Mus musculus Cerebellar degeneration-related protein 2 (Cdr2)

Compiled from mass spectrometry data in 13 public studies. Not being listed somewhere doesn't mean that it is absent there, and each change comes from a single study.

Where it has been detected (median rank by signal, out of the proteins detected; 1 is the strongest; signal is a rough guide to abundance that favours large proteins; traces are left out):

reticulocytes; no. 1600 of 2500 (1 study)
retina; no. 2800 of 7300 (3 studies, 1900 to 4600)
full-grown oocytes; no. 2200 of 3400 (1 study)
tenocytes; no. 4300 of 6200 (1 study)
glomeruli; no. 5500 of 9700 (1 study)
embryonic fibroblasts; no. 5400 of 8400 (2 studies, 5000 to 5800)
brain; no. 6400 of 9400 (1 study)

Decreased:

32 °C vs 37 °C, both in 350 mOsm/l medium, in quiescent primary lung fibroblasts from mice, grown to confluence in culture: 1.4× (n=2)
8F mini-oocytes (day 21) vs in vivo fully grown oocytes, in oocyte-like cells (mini-oocytes) induced in culture from mouse embryonic stem cells vs fully grown oocytes collected from ovaries of mice: 4.9× (n=3)

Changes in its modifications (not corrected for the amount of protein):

S310 phosphorylation (P97817): quizartinib (24 h) vs untreated, in mouse Ba/F3 cells expressing FLT3-ITD with the insertion in the juxtamembrane domain: 2× lower (n=4)